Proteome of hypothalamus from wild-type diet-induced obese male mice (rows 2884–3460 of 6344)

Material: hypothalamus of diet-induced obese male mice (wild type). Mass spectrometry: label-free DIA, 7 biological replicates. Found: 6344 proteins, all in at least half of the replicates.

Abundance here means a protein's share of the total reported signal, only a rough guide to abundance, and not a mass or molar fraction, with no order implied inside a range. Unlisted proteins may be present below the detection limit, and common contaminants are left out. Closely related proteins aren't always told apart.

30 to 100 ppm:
symbol,description
2900026A02Rik,"Isoform of Q8BRV5, Tankyrase_bdg_C domain-containing protein"
Abcb8,Mitochondrial potassium channel ATP-binding subunit
Abcb9,ABC-type oligopeptide transporter ABCB9
Abce1,ATP-binding cassette sub-family E member 1
Abl2,Tyrosine-protein kinase ABL2
Abr,"Isoform of Q5SSL4, Active breakpoint cluster region-related protein"
Ace,Angiotensin-converting enzyme
Acsl3,Fatty acid CoA ligase Acsl3
Adgrb1,Adhesion G protein-coupled receptor B1
Ajm1,Apical junction component 1 homolog
Ano10,Anoctamin-10
Arcn1,Coatomer subunit delta
Arhgap5,Rho GTPase-activating protein 5
Arhgef9,Rho guanine nucleotide exchange factor 9
Armc10,Armadillo repeat-containing protein 10
Arpin,Arpin
Astn1,Astrotactin-1
Atat1,Alpha-tubulin N-acetyltransferase 1
Ate1,Arginyl-tRNA--protein transferase 1
Atg3,Ubiquitin-like-conjugating enzyme ATG3
Atg7,Ubiquitin-like modifier-activating enzyme ATG7
Atl3,Atlastin-3
Atxn2l,Ataxin-2-like protein
Babam1,BRISC and BRCA1-A complex member 1
Bcam,Basal cell adhesion molecule
Bcap31,B-cell receptor-associated protein 31
Bckdk,Branched-chain alpha-ketoacid dehydrogenase kinase
Begain,Brain-enriched guanylate kinase-associated protein
Bloc1s2,Biogenesis of lysosome-related organelles complex 1 subunit 2
Bmerb1,bMERB domain-containing protein 1
Bud31,Protein BUD31 homolog
Cars2,"Probable cysteine--tRNA ligase, mitochondrial"
Cartpt,Cocaine- and amphetamine-regulated transcript protein
Castor2,Cytosolic arginine sensor for mTORC1 subunit 2
Ccdc93,Coiled-coil domain-containing protein 93
Ccny,Cyclin-Y
Celsr2,Cadherin EGF LAG seven-pass G-type receptor 2
Ces1c,Carboxylesterase 1C
Chrna4,Neuronal acetylcholine receptor subunit alpha-4
Clcn4,H(+)/Cl(-) exchange transporter 4
Cmya5,"Isoform of Q70KF4, Cardiomyopathy-associated protein 5"
Copg2,Coatomer subunit gamma-2
Cops6,"Isoform of O88545, COP9 signalosome complex subunit 6"
Cp,"Isoform of Q61147, Ceruloplasmin"
Cpm,Carboxypeptidase M
Cpne5,Copine-5
Cpt1c,Palmitoyl thioesterase CPT1C
Cracd,Capping protein-inhibiting regulator of actin dynamics
Crppa,D-ribitol-5-phosphate cytidylyltransferase
Crtac1,Cartilage acidic protein 1
Cryl1,Lambda-crystallin homolog
D3Ertd751e,UPF0462 protein C4orf33 homolog
Dab2ip,"Isoform of Q3UHC7, Disabled homolog 2-interacting protein"
Dap3,Small ribosomal subunit protein mS29
Ddah2,Putative hydrolase DDAH2
Dgke,Diacylglycerol kinase epsilon
Dgkz,Diacylglycerol kinase zeta
Dlg4,Disks large homolog 4
Dlgap2,Disks large-associated protein 2
Dnajc13,J domain-containing protein
Dock10,Dedicator of cytokinesis protein 10
Eftud2,116 kDa U5 small nuclear ribonucleoprotein component
Ehd2,EH domain-containing protein 2
Eif3m,Eukaryotic translation initiation factor 3 subunit M
Elmo1,Engulfment and cell motility protein 1
Epha4,Ephrin type-A receptor 4
Eri3,ERI1 exoribonuclease 3
Etnppl,Ethanolamine-phosphate phospho-lyase
Evi5l,Rab-GAP TBC domain-containing protein
F8a1,40-kDa huntingtin-associated protein
Fam169a,Soluble lamin-associated protein of 75 kDa
Fdx2,"Ferredoxin-2, mitochondrial"
Fech,"Ferrochelatase, mitochondrial"
Flii,Protein flightless-1 homolog
Gatb,"Glutamyl-tRNA(Gln) amidotransferase subunit B, mitochondrial"
Gc,Vitamin D-binding protein
Gid8,Glucose-induced degradation protein 8 homolog
Gjc2,Gap junction gamma-2 protein
Glb1,Beta-galactosidase
Gmppb,Mannose-1-phosphate guanylyltransferase catalytic subunit beta
GOLGA7B,Golgin subfamily A member 7B
Gopc,Golgi-associated PDZ and coiled-coil motif-containing protein
Gria2,Glutamate receptor 2
Grid2ip,Delphilin
Grm5,Metabotropic glutamate receptor 5
Gtf3c4,General transcription factor 3C polypeptide 4
Hmgcs1,"Hydroxymethylglutaryl-CoA synthase, cytoplasmic"
Hnrnph3,"Isoform of D3Z3N4, Heterogeneous nuclear ribonucleoprotein H3"
Hnrnpul1,Heterogeneous nuclear ribonucleoprotein U-like protein 1
Hspbp1,Hsp70-binding protein 1
Hspg2,"Isoform of Q05793, Basement membrane-specific heparan sulfate proteoglycan core protein"
Iba57,"Iron-sulfur cluster assembly factor IBA57, mitochondrial"
Igkc,Immunoglobulin kappa constant
Igkv12-44,Ig-like domain-containing protein
Iqgap1,Ras GTPase-activating-like protein IQGAP1
Jam3,Junctional adhesion molecule C
Katnal1,Katanin p60 ATPase-containing subunit A-like 1
Kcnd2,A-type voltage-gated potassium channel KCND2
Khdrbs2,"KH domain-containing, RNA-binding, signal transduction-associated protein 2"
Kidins220,"Isoform of E9Q9B7, ANK_REP_REGION domain-containing protein"
Kif1b,Kinesin-like protein KIF1B
Klhl22,Kelch-like protein 22
Kpna1,Importin subunit alpha-5
Ksr1,Kinase suppressor of Ras 1
Kyat3,Kynurenine--oxoglutarate transaminase 3
Lamb2,Laminin subunit beta-2
Lamp1,Lysosome-associated membrane glycoprotein 1
Lingo1,Leucine-rich repeat and immunoglobulin-like domain-containing nogo receptor-interacting protein 1
Lrpap1,Alpha-2-macroglobulin receptor-associated protein
Map4k4,"Isoform of P97820, Mitogen-activated protein kinase kinase kinase kinase 4"
Med28,Mediator of RNA polymerase II transcription subunit 28
Memo1,Protein MEMO1
Metap1,Methionine aminopeptidase 1
Mib1,E3 ubiquitin-protein ligase MIB1
Mical1,[F-actin]-monooxygenase MICAL1
Micos13,MICOS complex subunit MIC13
Minar2,Major intrinsically disordered NOTCH2-binding receptor 1-like homolog
Mlst8,Target of rapamycin complex subunit LST8
Mmaa,"Methylmalonic aciduria type A homolog, mitochondrial"
Mocs3,Adenylyltransferase and sulfurtransferase MOCS3
Mogs,Mannosyl-oligosaccharide glucosidase
Mprip,"Isoform of P97434, Myosin phosphatase Rho-interacting protein"
Mrpl39,Large ribosomal subunit protein mL39
Mrpl53,Large ribosomal subunit protein mL53
Mrps23,Small ribosomal subunit protein mS23
Mtfr1l,Mitochondrial fission regulator 1-like
Ncoa5,Nuclear receptor coactivator 5
Ndufa6,NADH dehydrogenase [ubiquinone] 1 alpha subcomplex subunit 6
Nectin3,Nectin-3
Niban2,Protein Niban 2
Nid2,Nidogen-2
Nkiras2,NF-kappa-B inhibitor-interacting Ras-like protein 2
Npepl1,Probable aminopeptidase NPEPL1
Nrp2,Neuropilin-2
Nub1,NEDD8 ultimate buster 1
Nudt16,U8 snoRNA-decapping enzyme
Ostf1,Osteoclast-stimulating factor 1
Pakap,"Isoform of O54931, AKAP2_C domain-containing protein"
Panx2,Pannexin-2
Pcdh17,Protocadherin 17
Pde10a,"cAMP and cAMP-inhibited cGMP 3',5'-cyclic phosphodiesterase 10A"
Pex11b,Peroxisomal membrane protein 11B
Phyhd1,Phytanoyl-CoA dioxygenase domain-containing protein 1
Pi4kb,Phosphatidylinositol 4-kinase beta
Pin4,Peptidyl-prolyl cis-trans isomerase NIMA-interacting 4
Pitpnb,"Isoform of P53811, Phosphatidylinositol transfer protein beta isoform"
Plppr1,Phospholipid phosphatase-related protein type 1
Plxna2,Plexin-A2
Pmpcb,Mitochondrial-processing peptidase subunit beta
Pnpla8,Calcium-independent phospholipase A2-gamma
Ppm1g,Protein phosphatase 1G
Ppp1r37,Protein phosphatase 1 regulatory subunit 37
Prkaca,cAMP-dependent protein kinase catalytic subunit alpha
Prkci,Protein kinase C iota type
Prodh,"Proline dehydrogenase 1, mitochondrial"
Psd2,PH and SEC7 domain-containing protein 2
Psmg1,Proteasome assembly chaperone 1
Ptprg,Receptor-type tyrosine-protein phosphatase gamma
Pwp1,Periodic tryptophan protein 1 homolog
Rab33b,Ras-related protein Rab-33B
Rab39b,Ras-related protein Rab-39B
Rad21,Double-strand-break repair protein rad21 homolog
Raph1,Ras association (RalGDS/AF-6) and pleckstrin homology domains 1
Rbks,Ribokinase
Rbm25,RNA-binding protein 25
Reps2,RalBP1-associated Eps domain-containing protein 2
Rhof,Rho-related GTP-binding protein RhoF
Rnf126,E3 ubiquitin-protein ligase RNF126
Rnf214,RING finger protein 214
Rpl13a,Large ribosomal subunit protein uL13
Rtl8b,DUF4939 domain-containing protein
S1pr5,Sphingosine 1-phosphate receptor 5
Sae1,SUMO-activating enzyme subunit 1
Sart1,U4/U6.U5 tri-snRNP-associated protein 1
Sco1,"Protein SCO1 homolog, mitochondrial"
Scoc,Short coiled-coil protein
Sdc2,Syndecan-2
Sema4a,Semaphorin-4A
Sema7a,Semaphorin-7A
Serpinb1b,Leukocyte elastase inhibitor B
Serpinc1,Antithrombin-III
Sf3a2,"Isoform of Q62203, Splicing factor 3A subunit 2"
Sh3kbp1,SH3 domain-containing kinase-binding protein 1
Shisa9,Protein shisa-9
Slc25a19,Mitochondrial thiamine pyrophosphate carrier
Slc44a2,Choline transporter-like protein 2
Slc4a3,Anion exchange protein 3
Slc7a11,Cystine/glutamate transporter
Slc7a8,Large neutral amino acids transporter small subunit 2
Slc9a7,Sodium/hydrogen exchanger 7
Smad4,Mothers against decapentaplegic homolog 4
Smarcc2,SWI/SNF complex subunit SMARCC2
Snrnp40,U5 small nuclear ribonucleoprotein 40 kDa protein
Spg7,Mitochondrial inner membrane m-AAA protease component paraplegin
Sphk2,Sphingosine kinase 2
Srgap1,SLIT-ROBO Rho GTPase-activating protein 1
Srrt,Serrate RNA effector molecule homolog
Stim1,Stromal interaction molecule 1
Stmn3,Stathmin-3
Ston2,Stonin-2
Stx17,Syntaxin-17
Stxbp3,Syntaxin-binding protein 3
Synpo,Synaptopodin
Tagln,Transgelin
Tamm41,"Phosphatidate cytidylyltransferase, mitochondrial"
Tbca,Tubulin-specific chaperone A
Tbrg4,FAST kinase domain-containing protein 4
Tenm4,Teneurin-4
Them4,Acyl-coenzyme A thioesterase THEM4
Tial1,"Isoform of P70318, Nucleolysin TIAR"
Tmod3,Tropomodulin-3
Trap1,"Heat shock protein 75 kDa, mitochondrial"
Ttpal,Alpha-tocopherol transfer protein-like
Uba2,SUMO-activating enzyme subunit 2
Ube2f,NEDD8-conjugating enzyme UBE2F
Ube2h,Ubiquitin-conjugating enzyme E2 H
Ube2k,Ubiquitin-conjugating enzyme E2 K
Ublcp1,Ubiquitin-like domain-containing CTD phosphatase 1
Usp33,Ubiquitin carboxyl-terminal hydrolase 33
Usp8,Ubiquitin carboxyl-terminal hydrolase 8
Utrn,Utrophin
Vars2,"Valine--tRNA ligase, mitochondrial"
Vcl,Vinculin
Vipas39,Spermatogenesis-defective protein 39 homolog
Vps39,Vam6/Vps39-like protein
Wdr20,WD_REPEATS_REGION domain-containing protein
Wdr45,WD repeat domain phosphoinositide-interacting protein 4
Xpo5,Exportin-5
Zdhhc5,Palmitoyltransferase ZDHHC5
Znf512,Zinc finger protein 512
Zyg11b,Protein zyg-11 homolog B

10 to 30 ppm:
gene,protein_name
2410002F23Rik,"Isoform of Q3TE80, RIKEN cDNA 2410002F23 gene"
Abhd17b,Alpha/beta hydrolase domain-containing protein 17B
Ablim1,"Isoform of Q8K4G5, Actin-binding LIM protein 1"
Acaca,Acetyl-CoA carboxylase 1
Adcy1,Adenylate cyclase type 1
Adcy2,Adenylate cyclase type 2
Adcy8,Adenylate cyclase type 8
Adcy9,Adenylate cyclase type 9
Adcyap1r1,Pituitary adenylate cyclase-activating polypeptide type I receptor
Adgra1,Adhesion G protein-coupled receptor A1
Agpat4,1-acyl-sn-glycerol-3-phosphate acyltransferase delta
Agrp,Agouti-related protein
Akap12,A-kinase anchor protein 12
Amt,"Aminomethyltransferase, mitochondrial"
Anp32e,Acidic leucine-rich nuclear phosphoprotein 32 family member E
Anxa11,Annexin A11
Apoc2,Apolipoprotein C-II
Arhgap32,Rho GTPase-activating protein 32
Arhgef12,Rho guanine nucleotide exchange factor 12
Arih2,E3 ubiquitin-protein ligase ARIH2
Arl2,ADP-ribosylation factor-like protein 2
Asah2,Neutral ceramidase
Bcap29,B-cell receptor-associated protein 29
Bcar1,Breast cancer anti-estrogen resistance protein 1
Bcas3,BCAS3 microtubule associated cell migration factor
Bckdha,"Isoform of P50136, 2-oxoisovalerate dehydrogenase subunit alpha"
Bcl2l1,Bcl-2-like protein 1
Bcl2l13,Bcl-2-like protein 13
Bdh2,Dehydrogenase/reductase SDR family member 6
Birc6,Dual E2 ubiquitin-conjugating enzyme/E3 ubiquitin-protein ligase BIRC6
Bpnt2,"Golgi-resident adenosine 3',5'-bisphosphate 3'-phosphatase"
Brcc3,Lys-63-specific deubiquitinase BRCC36
Btf3,Transcription factor BTF3
Bzw1,eIF5-mimic protein 2
Cad,Multifunctional protein CAD
Camk4,Calcium/calmodulin-dependent protein kinase type IV
Camkk1,Calcium/calmodulin-dependent protein kinase kinase 1
Capza1,F-actin-capping protein subunit alpha-1
Carmil1,F-actin-uncapping protein LRRC16A
Ccdc124,Coiled-coil domain-containing protein 124
Ccdc6,Coiled-coil domain-containing protein 6
Ccdc85c,Coiled-coil domain-containing protein 85C
Cdc16,Cell division cycle protein 16 homolog
Cdc37l1,Hsp90 co-chaperone Cdc37-like 1
Cdc42ep2,Cdc42 effector protein 2
Cdh18,"Isoform of E9Q9Q6, Cadherin 18"
Cdk14,Cyclin-dependent kinase 14
Cdkn1b,Cyclin-dependent kinase inhibitor 1B
Cert1,Ceramide transfer protein
Chd4,Chromodomain-helicase-DNA-binding protein 4
Ciao2b,Cytosolic iron-sulfur assembly component 2B
Cisd2,CDGSH iron-sulfur domain-containing protein 2
Clpx,"ATP-dependent clpX-like chaperone, mitochondrial"
Cluh,"Isoform of Q5SW19, Clustered mitochondria protein homolog"
Clvs2,Clavesin-2
Cnnm1,Metal transporter CNNM1
Cnnm2,Metal transporter CNNM2
Cnnm3,Metal transporter CNNM3
Cnot9,CCR4-NOT transcription complex subunit 9
Coa3,"Cytochrome c oxidase assembly factor 3 homolog, mitochondrial"
Commd2,COMM domain-containing protein 2
Commd7,COMM domain-containing protein 7
Coro7,Coronin-7
Cox7a2l,"Cytochrome c oxidase subunit 7A2-like, mitochondrial"
Cpeb3,Cytoplasmic polyadenylation element-binding protein 3
Crip1,Cysteine-rich protein 1
Cryzl2,Quinone oxidoreductase-like protein 2
Cstf2,Cleavage stimulation factor subunit 2
Ctbp2,C-terminal-binding protein 2
Ctps1,CTP synthase 1
Ctsl,Procathepsin L
Ctsz,Cathepsin Z
Cttnbp2,Cortactin-binding protein 2
Daam2,Disheveled-associated activator of morphogenesis 2
Dcun1d3,DCN1-like protein 3
Ddx20,Probable ATP-dependent RNA helicase DDX20
Derl1,Derlin-1
Dgki,Diacylglycerol kinase iota
Dhodh,"Dihydroorotate dehydrogenase (quinone), mitochondrial"
Diaph2,Protein diaphanous homolog 2
Dmac2,Distal membrane-arm assembly complex protein 2
Dnajb1,DnaJ homolog subfamily B member 1
Dnajb4,DnaJ homolog subfamily B member 4
Dnal1,Dynein axonemal light chain 1
Dock7,Dedicator of cytokinesis protein 7
Dus3l,tRNA-dihydrouridine(47) synthase [NAD(P)(+)]-like
Dut,Deoxyuridine 5'-triphosphate nucleotidohydrolase
Dzank1,Double zinc ribbon and ankyrin repeat-containing protein 1
Eefsec,Selenocysteine-specific elongation factor
Eif2s2,Eukaryotic translation initiation factor 2 subunit 2
Eif4a1,Eukaryotic initiation factor 4A-I
Eif5,Eukaryotic translation initiation factor 5
Emc7,Endoplasmic reticulum membrane protein complex subunit 7
Emc8,ER membrane protein complex subunit 8
Endou,Uridylate-specific endoribonuclease
Enpp2,Autotaxin
Enpp4,Bis(5'-adenosyl)-triphosphatase enpp4
Enpp5,Ectonucleotide pyrophosphatase/phosphodiesterase family member 5
Entpd1,Ectonucleoside triphosphate diphosphohydrolase 1
Epb41l4b,"Isoform of Q9JMC8, FERM domain-containing protein"
Ephb2,Ephrin type-B receptor 2
Erc2,ERC protein 2
Esyt2,Extended synaptotagmin-2
Ewsr1,RNA-binding protein EWS
Exoc3,Exocyst complex component 3
Exosc4,Exosome complex component RRP41
Fads2,Acyl-CoA 6-desaturase
Fam136a,Protein FAM136A
Fam210b,"Protein FAM210B, mitochondrial"
Fam219a,"Isoform of Q9D772, 2310028H24Rik protein"
Fbn1,Fibrillin-1
Fbxl15,F-box/LRR-repeat protein 15
Fbxo6,F-box only protein 6
Fn3krp,Ketosamine-3-kinase
Fnbp1l,Formin-binding protein 1-like
Foxred1,FAD-dependent oxidoreductase domain-containing protein 1
Frrs1l,DOMON domain-containing protein FRRS1L
Fry,Protein furry homolog
Gabbr1,Gamma-aminobutyric acid type B receptor subunit 1
Gabra3,Gamma-aminobutyric acid receptor subunit alpha-3
Gabrb1,Gamma-aminobutyric acid receptor subunit beta-1
Galt,Galactose-1-phosphate uridylyltransferase
Gar1,H/ACA ribonucleoprotein complex subunit 1
Gba2,Non-lysosomal glucosylceramidase
Gcat,"2-amino-3-ketobutyrate coenzyme A ligase, mitochondrial"
Gfm1,"Elongation factor G, mitochondrial"
Ggps1,Geranylgeranyl pyrophosphate synthase
Gmds,"GDP-mannose 4,6 dehydratase"
Gng4,Guanine nucleotide-binding protein G(I)/G(S)/G(O) subunit gamma-4
Gnpda2,Glucosamine-6-phosphate deaminase 2
Gpcpd1,Glycerophosphocholine phosphodiesterase GPCPD1
Gpr37,Prosaposin receptor GPR37
Gpx3,Glutathione peroxidase 3
Grin2b,"Glutamate receptor ionotropic, NMDA 2B"
Grpel1,"GrpE protein homolog 1, mitochondrial"
Gtpbp1,GTP-binding protein 1
Gucy1a2,Guanylate cyclase
Gys2,"Glycogen [starch] synthase, liver"
Hapln3,Hyaluronan and proteoglycan link protein 3
Hbb-y,"Isoform of P02104, GLOBIN domain-containing protein"
Hcfc1,Host cell factor 1
Hdgfl2,Hepatoma-derived growth factor-related protein 2
Hdlbp,Vigilin
Hebp1,Heme-binding protein 1
Heph,Hephaestin
Hexa,Beta-hexosaminidase subunit alpha
Hhatl,Protein-cysteine N-palmitoyltransferase HHAT-like protein
Hip1,Huntingtin-interacting protein 1
Hmgb3,High mobility group protein B3
Hmgcl,"Hydroxymethylglutaryl-CoA lyase, mitochondrial"
Hnrnpa0,Heterogeneous nuclear ribonucleoprotein A0
Homer2,Homer protein homolog 2
Iglon5,IgLON family member 5
Isca1,"Iron-sulfur cluster assembly 1 homolog, mitochondrial"
Itpr1,"Inositol 1,4,5-trisphosphate-gated calcium channel ITPR1"
Katnb1,Katanin p80 WD40 repeat-containing subunit B1
Kazn,Kazrin
Khdrbs3,"KH domain-containing, RNA-binding, signal transduction-associated protein 3"
Kpna6,Importin subunit alpha-7
Kyat1,Kynurenine--oxoglutarate transaminase 1
Lamc1,"Isoform of P02468, Laminin subunit gamma-1"
Lars1,"Leucine--tRNA ligase, cytoplasmic"
Limch1,"Isoform of Q3UH68, LIM and calponin homology domains-containing protein 1"
Limk1,LIM domain kinase 1
Lmnb1,Lamin-B1
Lmtk3,Serine/threonine-protein kinase LMTK3
Lrig1,Leucine-rich repeats and immunoglobulin-like domains protein 1
Lrrc7,Leucine-rich repeat-containing protein 7
Lsm4,U6 snRNA-associated Sm-like protein LSm4
Magee2,MAGE family member E2
Magi3,"Membrane-associated guanylate kinase, WW and PDZ domain-containing protein 3"
Maip1,"m-AAA protease-interacting protein 1, mitochondrial"
Map7,Ensconsin
Mapk8,Mitogen-activated protein kinase 8
Mars2,"Methionine--tRNA ligase, mitochondrial"
MGI:1914540,UPF0235 protein C15orf40 homolog
MGI:1925941,UPF0598 protein C8orf82 homolog
Mia2,Melanoma inhibitory activity protein 2
Mia3,Transport and Golgi organization protein 1 homolog
Miga1,Mitoguardin 1
Mob4,MOB-like protein phocein
Mpdz,Multiple PDZ domain protein
Mras,Ras-related protein M-Ras
Mrpl12,Large ribosomal subunit protein bL12m
Mrpl17,Large ribosomal subunit protein bL17m
Mrpl38,Large ribosomal subunit protein mL38
Mrps16,Small ribosomal subunit protein bS16m
Mrps22,Small ribosomal subunit protein mS22
Mrps7,Small ribosomal subunit protein uS7m
Mtcl1,Microtubule cross-linking factor 1
Mthfd2l,"Bifunctional methylenetetrahydrofolate dehydrogenase/cyclohydrolase 2, mitochondrial"
Mtss2,Protein MTSS 2
Ncln,BOS complex subunit NCLN
Ncstn,Nicastrin
Ndufaf1,"Complex I intermediate-associated protein 30, mitochondrial"
Nherf2,Na(+)/H(+) exchange regulatory cofactor NHE-RF2
Nhlrc2,NHL repeat-containing protein 2
Nlgn4l,Neuroligin 4-like
Nlrx1,NLR family member X1
Nop58,Nucleolar protein 58
Npc1,NPC intracellular cholesterol transporter 1
Nrxn1,Neurexin-1
Ntmt1,N-terminal Xaa-Pro-Lys N-methyltransferase 1
Nudt8,Mitochondrial coenzyme A diphosphatase NUDT8
Numb,Protein numb homolog
Nup205,Nucleoporin 205
Olfm1,Noelin
Oplah,5-oxoprolinase
Osbpl6,Oxysterol-binding protein-related protein 6
Pam16,Mitochondrial import inner membrane translocase subunit TIM16
Pard3,Partitioning defective 3 homolog
Pard6b,Partitioning defective 6 homolog beta
Pcdh9,"Isoform of F8VPK8, Protocadherin 9"
Pclo,Protein piccolo
Pde4d,"Isoform of Q01063, Phosphodiesterase"
Pdk1,"[Pyruvate dehydrogenase (acetyl-transferring)] kinase isozyme 1, mitochondrial"
Pds5b,Sister chromatid cohesion protein PDS5 homolog B
Pdzd8,PDZ domain-containing protein 8
Pex1,Peroxisomal ATPase PEX1
Pgam5,"Serine/threonine-protein phosphatase PGAM5, mitochondrial"
Phactr4,Phosphatase and actin regulator 4
Pick1,PRKCA-binding protein
Plaa,Phospholipase A-2-activating protein
Plcg1,"1-phosphatidylinositol 4,5-bisphosphate phosphodiesterase gamma-1"
Plekha5,"Pleckstrin homology domain-containing, family A member 5"
Plekhb1,Pleckstrin homology domain-containing family B member 1
Plekhg3,Pleckstrin homology domain-containing family G member 3
Plgrkt,Plasminogen receptor (KT)
Plxna4,Plexin-A4
Pmch,Pro-MCH
Poldip2,Polymerase delta-interacting protein 2
Polr2b,DNA-directed RNA polymerase II subunit RPB2
Ppip5k1,Inositol hexakisphosphate and diphosphoinositol-pentakisphosphate kinase 1
Ppm1b,Protein phosphatase 1B
Ppp1r12b,Protein phosphatase 1 regulatory subunit 12B
Ppp1r14a,Protein phosphatase 1 regulatory subunit 14A
Ppp1r1a,Protein phosphatase 1 regulatory subunit 1A
Ppp4r4,Serine/threonine-protein phosphatase 4 regulatory subunit 4
Prdx4,Peroxiredoxin-4
Prex1,"Phosphatidylinositol 3,4,5-trisphosphate-dependent Rac exchanger 1 protein"
Prmt1,Protein arginine N-methyltransferase 1
Prmt2,Protein arginine N-methyltransferase 2
Prmt8,Protein arginine N-methyltransferase 8
Prpf19,Pre-mRNA-processing factor 19
Prpf6,Pre-mRNA-processing factor 6
Prph,Peripherin
Psmb8,Proteasome subunit beta type-8
Psmd12,26S proteasome non-ATPase regulatory subunit 12
Ptgds,Prostaglandin-H2 D-isomerase
Qpct,Glutaminyl-peptide cyclotransferase
Rab22a,Ras-related protein Rab-22A
Rab35,Ras-related protein Rab-35
Rars2,"Probable arginine--tRNA ligase, mitochondrial"
Rasa1,RAS p21 protein activator 1
Rasgrf1,Ras-specific guanine nucleotide-releasing factor 1
Rbp4,Retinol-binding protein 4
Rbx1,E3 ubiquitin-protein ligase RBX1
Reps1,RalBP1-associated Eps domain-containing protein 1
Rgs10,Regulator of G-protein signaling 10
Rhot2,Mitochondrial Rho GTPase 2
Rimoc1,RAB7A-interacting MON1-CCZ1 complex subunit 1
Rpap3,RNA polymerase II-associated protein 3
Rpl29,Large ribosomal subunit protein eL29
Rpl31,Large ribosomal subunit protein eL31
Rpl35a,Large ribosomal subunit protein eL33
Rps5,Small ribosomal subunit protein uS7
Rragb,Ras-related GTP-binding protein B
Rras2,Ras-related protein R-Ras2
Rtn4r,Reticulon-4 receptor
Rtn4rl2,Reticulon-4 receptor-like 2
Safb2,Scaffold attachment factor B2
Samd4b,Protein Smaug homolog 2
Scaper,"Isoform of F8VQ70, U1-type domain-containing protein"
Scd2,Stearoyl-CoA desaturase 2
Scgn,Secretagogin
Scrg1,Scrapie-responsive protein 1
Sec24b,"Sec24-related gene family, member B (S. cerevisiae)"
Sel1l,Protein sel-1 homolog 1
Sema4b,Semaphorin-4B
Serinc1,Serine incorporator 1
Serpine2,Glia-derived nexin
Sf3b2,Splicing factor 3B subunit 2
Shank1,SH3 and multiple ankyrin repeat domains protein 1
Shmt2,"Serine hydroxymethyltransferase, mitochondrial"
Skic8,Superkiller complex protein 8
Slc25a25,Mitochondrial adenyl nucleotide antiporter SLC25A25
Slc25a51,Mitochondrial nicotinamide adenine dinucleotide transporter SLC25A51
Slc30a3,Probable proton-coupled zinc antiporter SLC30A3
Slc39a10,Zinc transporter ZIP10
Slc39a6,Zinc transporter ZIP6
Slc7a2,Cationic amino acid transporter 2
Slk,STE20-like serine/threonine-protein kinase
Smad2,Mothers against decapentaplegic homolog 2
Smarcc1,SWI/SNF complex subunit SMARCC1
Snrnp200,U5 small nuclear ribonucleoprotein 200 kDa helicase
Snx30,Sorting nexin-30
Sorbs2,Sorbin and SH3 domain-containing protein 2
Sos1,Son of sevenless homolog 1
Spred1,"Sprouty-related, EVH1 domain-containing protein 1"
Sqor,"Sulfide:quinone oxidoreductase, mitochondrial"
Srp54,Signal recognition particle subunit SRP54
Srp68,Signal recognition particle subunit SRP68
Ssb,Lupus La protein homolog
Ssbp2,Single-stranded DNA-binding protein 2
Ssh1,Protein phosphatase Slingshot homolog 1
Stambp,STAM-binding protein
Stk24,Serine/threonine-protein kinase 24
Stum,Protein stum homolog
Sub1,Activated RNA polymerase II transcriptional coactivator p15
Surf1,Surfeit locus protein 1
Svip,Small VCP/p97-interacting protein
Swi5,DNA repair protein SWI5 homolog
Synpo2,Synaptopodin-2
Synpr,Synaptoporin
Tac1,Protachykinin-1
Tacc2,"Isoform of Q9JJG0, TACC_C domain-containing protein"
Tbc1d10b,TBC1 domain family member 10B
Tbc1d4,TBC1 domain family member 4
Tm9sf2,Transmembrane 9 superfamily member 2
Tmem109,Voltage-gated monoatomic cation channel TMEM109
Tmem132b,Transmembrane protein 132B
Tmem177,Transmembrane protein 177
Tmem43,Transmembrane protein 43
Tph2,Tryptophan 5-hydroxylase 2
Tpm2,"Isoform of P58774, Tropomyosin beta chain"
Tpmt,Thiopurine S-methyltransferase
Tra2b,Transformer-2 protein homolog beta
Tsc2,Tuberin
Tsc22d2,TSC22 domain family protein 2
Tsg101,Tumor susceptibility gene 101 protein
Ttl,Tubulin--tyrosine ligase
Uba3,NEDD8-activating enzyme E1 catalytic subunit
Ube2g1,Ubiquitin-conjugating enzyme E2 G1
Ugt2b1,UDP-glucuronosyltransferase
Urah,5-hydroxyisourate hydrolase
Usp39,Ubiquitin carboxyl-terminal hydrolase 39
Vps26c,Vacuolar protein sorting-associated protein 26C
Wdr77,Methylosome protein WDR77
Wipf3,WAS/WASL-interacting protein family member 3
Wwp1,NEDD4-like E3 ubiquitin-protein ligase WWP1
Xkr4,XK-related protein 4
Yif1b,Protein YIF1B
Ylpm1,"Isoform of Q9R0I7, YLP motif-containing protein 1"
Zdhhc17,Palmitoyltransferase ZDHHC17
Zmpste24,CAAX prenyl protease 1 homolog
Zranb2,Zinc finger Ran-binding domain-containing protein 2